**MTR4 (ATP-dependent RNA helicase DOB1), Saccharomyces cerevisiae**

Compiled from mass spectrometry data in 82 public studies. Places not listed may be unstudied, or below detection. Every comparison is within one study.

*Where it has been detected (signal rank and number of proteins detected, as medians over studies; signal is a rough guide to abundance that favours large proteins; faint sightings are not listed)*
* cultured cells | rank 850 of 3200 (74 studies, middle half 640 to 1300)
* meiotic cells | rank 1400 of 2600 (1 study)
* colonies | rank 1700 of 2500 (1 study)

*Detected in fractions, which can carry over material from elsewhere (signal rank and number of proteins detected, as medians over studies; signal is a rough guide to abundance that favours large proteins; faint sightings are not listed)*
* cultured cells, crude membranes | rank 140 of 3500 (1 study)
* cultured cells, nucleus | rank 160 of 3400 (1 study)
* cultured cells, chromatin | rank 340 of 4300 (2 studies, 300 to 390)
* cultured cells, 78,000 g pellet | rank 300 of 2800 (1 study)
* cultured cells, pellet fraction (high molecular weight complexes) | rank 250 of 830 (1 study)
* cultured cells, insoluble fraction | rank 510 of 3000 (2 studies, 430 to 600)
* cultured cells, 24,000 g pellet | rank 630 of 3400 (1 study)
* cultured cells, soluble fraction | rank 630 of 2700 (2 studies, 620 to 630)
* cultured cells, carbonate-washed membranes | rank 700 of 2900 (1 study)
* cultured cells, cytosol | rank 770 of 2600 (1 study)
* cultured cells, 12,000 g pellet | rank 1000 of 3600 (1 study)

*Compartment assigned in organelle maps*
* cytosol (UniProt gives nucleus) | yeast cells
* nucleus | yeast cells

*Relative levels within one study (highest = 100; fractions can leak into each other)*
* fractions of cultured cells: crude membranes 100, whole 65, carbonate-washed membranes 32, ER membranes, Rtn1 immunoisolation 14
* fractions of cultured cells: 30 kDa filter retentate 100, 100 kDa filter retentate 47, 50 kDa filter retentate 26
* fractions of cultured cells: 78,000 g pellet 100, 24,000 g pellet 42, cytosol 32, 1,000 g pellet 28, down to 6,000 g pellet 19

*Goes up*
* Saccharomyces cerevisiae cells; 2 h recovery vs YPE growth, wild type: 1.8x (n=3)

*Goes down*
* wild-type Saccharomyces cerevisiae cells grown in SCD medium; tunicamycin (4 h) vs untreated: 1.7x (n=4)
* wild-type Saccharomyces cerevisiae cells grown in SCD medium; tunicamycin (4 h) vs untreated, in rpn4 deletion cells: 1.6x (n=4)
* BY4741 yeast cells; NatB catalytic subunit (naa20) knockout vs wild type, both in synthetic complete medium at 30 °C: 1.9x (n=4)
* Saccharomyces cerevisiae cells; 37 °C for 60 min vs 25 °C, Hsf1-depleted Msn2/4-deleted cells: 1.6x (n=3)
* Saccharomyces cerevisiae cells; Hsf1 depletion with Msn2/Msn4 deletion vs wild type, at 37 °C for 60 min: 1.6x (n=3)
* Saccharomyces cerevisiae anchor-away strain cells; 42 °C for 30 min vs 25 °C, Hsf1-depleted Msn2/4-deleted cells: 1.6x (n=3)
* whole-cell homogenate of Saccharomyces cerevisiae (strain SSY122) cells grown in SCD medium; 2 ug/ml tunicamycin (3 h) vs untreated: 1.5x (n=3)
* Saccharomyces cerevisiae cells; ethanol vs glucose as carbon source, wild type: 2x (n=4)

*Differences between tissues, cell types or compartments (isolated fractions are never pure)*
* high-speed sedimentation fractions of cross-linked lysate of Saccharomyces cerevisiae cells expressing Myc-tagged Tpk3; pellet vs supernatant fraction, unstressed: 6.1x higher (n=3)

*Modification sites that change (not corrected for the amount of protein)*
* S90 phosphorylation (P47047): Saccharomyces cerevisiae cells grown in synthetic dextrose complete medium; rim15 deletion vs wild type, both treated with rapamycin for 1 h: 2.7x lower (n=3)